## Caenorhabditis elegans CELE_Y75B8A.7, U3 small nucleolar ribonucleoprotein protein MPP10

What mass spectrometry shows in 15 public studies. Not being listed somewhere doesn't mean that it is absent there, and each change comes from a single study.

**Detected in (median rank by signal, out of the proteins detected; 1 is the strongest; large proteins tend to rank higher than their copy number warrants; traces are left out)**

• gonad [no. 480 of 2500 (1 study)]
• whole animal [no. 1300 of 5000 (3 studies, 1100 to 1300)]
• whole organism [no. 1300 of 4800 (4 studies, 980 to 2100)]
• young adult [no. 1600 of 5200 (2 studies, 1500 to 1800)]
• intestine [no. 1100 of 1800 (1 study)]
• whole body [no. 2300 of 5100 (4 studies, 1800 to 2700)]

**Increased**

• ncl-1 RNAi vs control RNAi at adult day 2, in whole adult Caenorhabditis elegans worms fed E. coli HT115: 1.5-fold (n=5)
• ncl-1 RNAi vs control RNAi at adult day 6, in whole adult Caenorhabditis elegans worms fed E. coli HT115: 2-fold (n=5)
• ncl-1 RNAi vs control RNAi at adult day 12, in whole adult Caenorhabditis elegans worms fed E. coli HT115: 2.5-fold (n=5)

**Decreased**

• added Hsp16.2 vs no added chaperone, in insoluble fraction of lysate from non-synchronized hsp-17 deletion Caenorhabditis elegans heated at 37 °C: quantified only in lysate alone (n=4)
• added Sip1 vs no added chaperone, in insoluble fraction of lysate from non-synchronized hsp-17 deletion Caenorhabditis elegans heated at 37 °C: quantified only in lysate alone (n=4)
• adult day 12 vs adult day 2, both control RNAi, in whole adult Caenorhabditis elegans worms fed E. coli HT115: 1.8-fold (n=5)

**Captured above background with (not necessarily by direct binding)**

• UV-crosslinked vs non-crosslinked oligo(dT) capture, vhl-1(ok161) mutant, in oligo(dT) pull-downs from young adult vhl-1(ok161) mutant Caenorhabditis elegans worms: 23-fold (n=2)

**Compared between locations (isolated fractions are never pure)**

• gonad vs intestine, single-worm tissue, in Caenorhabditis elegans: 40-fold higher (n=6)
• gonad vs intestine, tissue pooled from five worms, in Caenorhabditis elegans: 4.5-fold higher (n=4)
• gonad vs intestine, in Caenorhabditis elegans: 8.9-fold higher (n=3)